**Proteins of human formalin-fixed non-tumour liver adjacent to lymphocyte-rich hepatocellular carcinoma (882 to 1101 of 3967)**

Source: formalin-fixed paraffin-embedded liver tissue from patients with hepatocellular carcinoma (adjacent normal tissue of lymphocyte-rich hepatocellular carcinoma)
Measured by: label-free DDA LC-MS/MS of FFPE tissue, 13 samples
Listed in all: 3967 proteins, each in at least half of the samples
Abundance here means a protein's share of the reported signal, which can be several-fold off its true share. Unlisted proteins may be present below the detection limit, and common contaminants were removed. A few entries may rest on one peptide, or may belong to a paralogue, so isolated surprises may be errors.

Gene name	Name	Share (ppm)	Seen in
ITIH2	Inter-alpha-trypsin inhibitor heavy chain H2	100	13/13
CYFIP1	Cytoplasmic FMR1-interacting protein 1	100	13/13
PPCS	Phosphopantothenate--cysteine ligase	100	13/13
NDUFS7	NADH dehydrogenase [ubiquinone] iron-sulfur protein 7, mitochondrial	100	13/13
SPR	Sepiapterin reductase	100	13/13
MYO1C	Unconventional myosin-Ic	100	13/13
CPQ	Carboxypeptidase Q	100	13/13
CPVL	Probable serine carboxypeptidase CPVL	100	13/13
TTC36	Tetratricopeptide repeat protein 36	100	13/13
SET	Protein SET	100	13/13
RCN1	Reticulocalbin-1	100	13/13
SCLY	Selenocysteine lyase	100	13/13
TUBB2A	Tubulin beta-2A chain	100	13/13
TAT	Tyrosine aminotransferase	100	13/13
COPG1	Coatomer subunit gamma-1	99	13/13
LMAN1	Protein ERGIC-53	98	13/13
HEBP2	Heme-binding protein 2	98	13/13
KNG1	Kininogen-1	98	13/13
TOMM70	Mitochondrial import receptor subunit TOM70	98	13/13
MLEC	Malectin	97	13/13
FERMT3	Fermitin family homolog 3	97	13/13
RBMX	RNA-binding motif protein, X chromosome	97	13/13
VPS35	Vacuolar protein sorting-associated protein 35	97	13/13
MYH14	Myosin-14	97	13/13
STT3A	Dolichyl-diphosphooligosaccharide--protein glycosyltransferase subunit STT3A	96	13/13
PRELP	Prolargin	96	13/13
EIF3B	Eukaryotic translation initiation factor 3 subunit B	96	13/13
GCLC	Glutamate--cysteine ligase catalytic subunit	95	13/13
CTNNB1	Catenin beta-1	95	13/13
VPS16	Vacuolar protein sorting-associated protein 16 homolog	95	13/13
RBM14	RNA-binding protein 14	95	13/13
IGKV3-15	Immunoglobulin kappa variable 3-15	95	13/13
ACOT13	Acyl-coenzyme A thioesterase 13	95	13/13
ATP5F1D	ATP synthase F(1) complex subunit delta, mitochondrial	94	13/13
PSMD6	26S proteasome non-ATPase regulatory subunit 6	94	13/13
SRSF2	Serine/arginine-rich splicing factor 2	94	13/13
SSR1	Translocon-associated protein subunit alpha	94	13/13
LAMA5	Laminin subunit alpha-5	94	13/13
G6PD	Glucose-6-phosphate 1-dehydrogenase	94	13/13
C9	Complement component C9	94	13/13
PDXP	Chronophin	94	13/13
LACTB	Serine beta-lactamase-like protein LACTB, mitochondrial	94	13/13
NDUFS5	NADH dehydrogenase [ubiquinone] iron-sulfur protein 5	94	13/13
HLA-DRB1	HLA class II histocompatibility antigen, DRB1 beta chain	94	13/13
ATP6V1A	V-type proton ATPase catalytic subunit A	93	13/13
MTDH	Protein LYRIC	93	13/13
TFG	Protein TFG	93	13/13
LAMB2	Laminin subunit beta-2	93	13/13
APEX1	DNA repair nuclease/redox regulator APEX1	93	13/13
YBX1	Y-box-binding protein 1	92	13/13
PPM1A	Protein phosphatase 1A	92	13/13
EBP	3-beta-hydroxysteroid-Delta(8),Delta(7)-isomerase	92	12/13
EHD4	EH domain-containing protein 4	92	13/13
XYLB	Xylulose kinase	92	13/13
PTBP1	Polypyrimidine tract-binding protein 1	92	13/13
GPX4	Phospholipid hydroperoxide glutathione peroxidase GPX4	92	13/13
GNB2	Guanine nucleotide-binding protein G(I)/G(S)/G(T) subunit beta-2	92	13/13
RTN4	Reticulon-4	92	13/13
ITIH4	Inter-alpha-trypsin inhibitor heavy chain H4	92	13/13
EIF2S3	Eukaryotic translation initiation factor 2 subunit 3	92	13/13
ECHDC3	Enoyl-CoA hydratase domain-containing protein 3, mitochondrial	91	13/13
NFKB1	Nuclear factor NF-kappa-B p105 subunit	91	13/13
PPA1	Inorganic pyrophosphatase	91	13/13
PSMB5	Proteasome subunit beta type-5	91	13/13
APOC3	Apolipoprotein C-III	91	13/13
PDCD6IP	Programmed cell death 6-interacting protein	91	13/13
H2BC1	Histone H2B type 1-A	91	13/13
EPS8L2	Epidermal growth factor receptor kinase substrate 8-like protein 2	91	13/13
LAMP2	Lysosome-associated membrane glycoprotein 2	90	13/13
PREP	Prolyl endopeptidase	90	13/13
HK1	Hexokinase-1	90	13/13
PSMD5	26S proteasome non-ATPase regulatory subunit 5	90	13/13
TPM2	Tropomyosin beta chain	90	13/13
FECH	Ferrochelatase, mitochondrial	90	13/13
NDUFB4	NADH dehydrogenase [ubiquinone] 1 beta subcomplex subunit 4	90	13/13
TMED9	Transmembrane emp24 domain-containing protein 9	90	13/13
WASHC2A	WASH complex subunit 2A	89	13/13
RPS21	Small ribosomal subunit protein eS21	89	13/13
HACD3	Very-long-chain (3R)-3-hydroxyacyl-CoA dehydratase 3	89	13/13
LYPLA1	Acyl-protein thioesterase 1	89	13/13
PEX11B	Peroxisomal membrane protein 11B	89	13/13
PRKAR2A	cAMP-dependent protein kinase type II-alpha regulatory subunit	88	13/13
SEPTIN9	Septin-9	88	13/13
HPRT1	Hypoxanthine-guanine phosphoribosyltransferase	88	13/13
PPP1R7	Protein phosphatase 1 regulatory subunit 7	88	13/13
PMM2	Phosphomannomutase 2	87	13/13
ATP6V1B2	V-type proton ATPase subunit B, brain isoform	87	13/13
KARS1	Lysine--tRNA ligase	87	13/13
ERGIC1	Endoplasmic reticulum-Golgi intermediate compartment protein 1	87	13/13
FN3K	Fructosamine-3-kinase	87	13/13
H1-10	Histone H1.10	87	13/13
NUDT16	U8 snoRNA-decapping enzyme	87	13/13
PRKACA	cAMP-dependent protein kinase catalytic subunit alpha	86	13/13
AMBP	Protein AMBP	86	13/13
INPP1	Inositol polyphosphate 1-phosphatase	86	13/13
SEC11A	Signal peptidase complex catalytic subunit SEC11A	86	13/13
PSMB4	Proteasome subunit beta type-4	86	13/13
HSD17B12	Very-long-chain 3-oxoacyl-CoA reductase	86	13/13
SARS1	Serine--tRNA ligase, cytoplasmic	86	13/13
PGAM5	Serine/threonine-protein phosphatase PGAM5, mitochondrial	86	13/13
CNP	2',3'-cyclic-nucleotide 3'-phosphodiesterase	85	13/13
LMNB1	Lamin-B1	85	13/13
DUSP3	Dual specificity protein phosphatase 3	85	13/13
PRKAA1	5'-AMP-activated protein kinase catalytic subunit alpha-1	85	13/13
PRKAR1A	cAMP-dependent protein kinase type I-alpha regulatory subunit	84	13/13
DARS2	Aspartate--tRNA ligase, mitochondrial	84	13/13
GMPPB	Mannose-1-phosphate guanylyltransferase catalytic subunit beta	83	13/13
PRKAG1	5'-AMP-activated protein kinase subunit gamma-1	83	13/13
EIF3L	Eukaryotic translation initiation factor 3 subunit L	83	13/13
HKDC1	Hexokinase HKDC1	83	13/13
CPOX	Oxygen-dependent coproporphyrinogen-III oxidase, mitochondrial	83	13/13
LGALS3	Galectin-3	83	13/13
PDIA5	Protein disulfide-isomerase A5	83	13/13
TMEM97	Sigma intracellular receptor 2	83	13/13
ESYT1	Extended synaptotagmin-1	83	13/13
TTPA	Alpha-tocopherol transfer protein	83	13/13
PTER	N-acetyltaurine hydrolase	82	12/13
MGST3	Glutathione S-transferase 3, mitochondrial	82	13/13
IMMT	MICOS complex subunit MIC60	82	13/13
DEK	Protein DEK	82	13/13
SUCLG1	Succinate--CoA ligase [ADP/GDP-forming] subunit alpha, mitochondrial	82	13/13
CTNND1	Catenin delta-1	82	13/13
PSMA4	Proteasome subunit alpha type-4	81	13/13
LUM	Lumican	81	13/13
SLC25A18	Mitochondrial glutamate carrier 2	81	13/13
CCS	Copper chaperone for superoxide dismutase	81	13/13
INHBE	Inhibin beta E chain	80	13/13
IGKV3D-11	Immunoglobulin kappa variable 3D-11	80	13/13
UPF1	Regulator of nonsense transcripts 1	80	13/13
ADH7	All-trans-retinol dehydrogenase [NAD(+)] ADH7	80	13/13
USP14	Ubiquitin carboxyl-terminal hydrolase 14	79	13/13
CYP2B6	Cytochrome P450 2B6	79	13/13
FUBP1	Far upstream element-binding protein 1	79	13/13
ASGR1	Asialoglycoprotein receptor 1	79	13/13
BPHL	Serine hydrolase BPHL	79	13/13
PRKD2	Serine/threonine-protein kinase D2	79	13/13
BBOX1	Gamma-butyrobetaine dioxygenase	78	13/13
ANP32A	Acidic leucine-rich nuclear phosphoprotein 32 family member A	78	13/13
RMDN3	Regulator of microtubule dynamics protein 3	78	13/13
BCKDK	Branched-chain alpha-ketoacid dehydrogenase kinase	78	13/13
FN3KRP	Ketosamine-3-kinase	78	13/13
DDX1	ATP-dependent RNA helicase DDX1	78	13/13
RNH1	Ribonuclease inhibitor	78	13/13
EWSR1	RNA-binding protein EWS	78	13/13
ATAD3A	ATPase family AAA domain-containing protein 3A	78	13/13
FAHD1	Oxaloacetate tautomerase FAHD1, mitochondrial	78	13/13
PSMB9	Proteasome subunit beta type-9	78	13/13
PHYHD1	Phytanoyl-CoA dioxygenase domain-containing protein 1	78	13/13
RUVBL2	RuvB-like 2	77	13/13
DSTN	Destrin	77	13/13
AFMID	Kynurenine formamidase	77	13/13
SEPTIN2	Septin-2	77	13/13
SF3B3	Splicing factor 3B subunit 3	77	13/13
COPB1	Coatomer subunit beta	77	13/13
AHCYL1	S-adenosylhomocysteine hydrolase-like protein 1	76	13/13
NACA	Nascent polypeptide-associated complex subunit alpha, muscle-specific form	76	13/13
ANP32B	Acidic leucine-rich nuclear phosphoprotein 32 family member B	76	13/13
PDLIM1	PDZ and LIM domain protein 1	76	13/13
NAPA	Alpha-soluble NSF attachment protein	76	13/13
SNRPB	Small nuclear ribonucleoprotein-associated proteins B and B'	76	13/13
NUCB1	Nucleobindin-1	75	13/13
HCFC1	Host cell factor 1	75	13/13
GFM1	Elongation factor G, mitochondrial	75	13/13
GLS2	Glutaminase liver isoform, mitochondrial	75	13/13
UMPS	Uridine 5'-monophosphate synthase	75	13/13
LRRC47	Leucine-rich repeat-containing protein 47	75	13/13
SRSF10	Serine/arginine-rich splicing factor 10	75	13/13
CSDE1	Cold shock domain-containing protein E1	75	13/13
COMT	Catechol O-methyltransferase	75	13/13
RPS26	Small ribosomal subunit protein eS26	74	13/13
RPL21	Large ribosomal subunit protein eL21	74	13/13
RPL30	Large ribosomal subunit protein eL30	74	13/13
PDHB	Pyruvate dehydrogenase E1 component subunit beta, mitochondrial	74	13/13
PIK3AP1	Phosphoinositide 3-kinase adapter protein 1	74	13/13
DPP3	Dipeptidyl peptidase 3	74	13/13
STOM	Stomatin	74	13/13
ACLY	ATP-citrate synthase	74	13/13
FABP3	Fatty acid-binding protein, heart	73	13/13
KGD4	Alpha-ketoglutarate dehydrogenase component 4	73	13/13
BGN	Biglycan	73	13/13
HARS1	Histidine--tRNA ligase, cytoplasmic	73	13/13
ACACA	Acetyl-CoA carboxylase 1	73	13/13
TMEM33	Transmembrane protein 33	73	13/13
PPIF	Peptidyl-prolyl cis-trans isomerase F, mitochondrial	73	13/13
HNRNPF	Heterogeneous nuclear ribonucleoprotein F	73	13/13
EHD2	EH domain-containing protein 2	73	13/13
RPLP2	Large ribosomal subunit protein P2	72	13/13
THOP1	Thimet oligopeptidase	72	13/13
PHYKPL	5-phosphohydroxy-L-lysine phospho-lyase	72	13/13
RCC1	Regulator of chromosome condensation	72	13/13
RPL14	Large ribosomal subunit protein eL14	72	13/13
IGKV3D-20	Immunoglobulin kappa variable 3D-20	72	13/13
OGDHL	2-oxoglutarate dehydrogenase-like, mitochondrial	72	13/13
CNPY2	Protein canopy homolog 2	71	13/13
NSF	Vesicle-fusing ATPase	71	13/13
SF3B6	Splicing factor 3B subunit 6	71	13/13
PACSIN2	Protein kinase C and casein kinase substrate in neurons protein 2	71	13/13
NOP56	Nucleolar protein 56	71	13/13
SEPTIN7	Septin-7	70	13/13
SERPINB9	Serpin B9	70	13/13
GGACT	Gamma-glutamylaminecyclotransferase	70	13/13
STAT3	Signal transducer and activator of transcription 3	70	13/13
MSRA	Mitochondrial peptide methionine sulfoxide reductase	70	13/13
CP	Ceruloplasmin	70	13/13
DNAJB9	DnaJ homolog subfamily B member 9	70	13/13
SRSF7	Serine/arginine-rich splicing factor 7	70	13/13
OCIAD1	OCIA domain-containing protein 1	70	13/13
TM7SF2	Delta(14)-sterol reductase TM7SF2	70	13/13
STEAP3	Metalloreductase STEAP3	69	13/13
RPL3	Large ribosomal subunit protein uL3	69	13/13
PDCD6	Programmed cell death protein 6	69	13/13
PLD3	5'-3' exonuclease PLD3	69	13/13
PLPBP	Pyridoxal phosphate homeostasis protein	69	13/13
IARS1	Isoleucine--tRNA ligase, cytoplasmic	69	13/13
DDAH2	Putative hydrolase DDAH2	69	13/13
FAM162A	Protein FAM162A	68	13/13
RPS12	Small ribosomal subunit protein eS12	68	13/13
CALM3	Calmodulin-3	68	13/13
ERAP1	Endoplasmic reticulum aminopeptidase 1	68	13/13
UFL1	E3 UFM1-protein ligase 1	68	13/13